== ZNF492 – Zinc finger protein 492, Homo sapiens ==

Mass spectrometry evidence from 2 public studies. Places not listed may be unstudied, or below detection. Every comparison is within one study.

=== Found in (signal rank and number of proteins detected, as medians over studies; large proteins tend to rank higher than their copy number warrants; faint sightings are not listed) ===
* SEM cells — #4200 of 8100 (1 study)
* trophectoderm-like cells — #5600 of 8600 (1 study)

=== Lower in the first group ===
* 2% DMSO vs N2B27 medium without DMSO, in human naive pluripotent stem cells differentiated in 2D culture toward trophectoderm: 1.6×